Metabolites identified in mouse esophagus

Mice were given one intraperitoneal dose of ampicillin, vancomycin or saline and were dissected one or six days later. Esophagus tissue was homogenized, extracted in methanol and analysed by positive-mode LC-MS/MS. Samples from all treatment groups and time points are combined.

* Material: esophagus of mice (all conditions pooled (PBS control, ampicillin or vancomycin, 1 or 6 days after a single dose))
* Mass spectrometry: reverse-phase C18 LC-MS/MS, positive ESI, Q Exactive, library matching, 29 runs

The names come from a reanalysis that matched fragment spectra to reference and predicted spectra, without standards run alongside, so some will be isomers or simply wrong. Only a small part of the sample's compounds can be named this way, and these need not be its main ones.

Glycerophosphocholine: identified in 27 of 29 runs; Anserine: identified in 17 of 29 runs; Pantothenic acid: identified in 11 of 29 runs; Uric acid: identified in 8 of 29 runs; S-Adenosylmethionine: identified in 7 of 29 runs; CAR 2:0: identified in 5 of 29 runs; Phosphocholine: identified in 4 of 29 runs; Ergothioneine: identified in 3 of 29 runs; Carnosine: identified in 2 of 29 runs; N6-Succinyl-AMP: identified in 2 of 29 runs; Riboflavin: identified in 2 of 29 runs; Thr-Phe: identified in 2 of 29 runs.

The histidine dipeptides anserine and carnosine are characteristic of skeletal muscle, which makes up the muscular wall of the mouse esophagus along its whole length. Acetylcarnitine, pantothenate and S-adenosylmethionine are common cellular metabolites.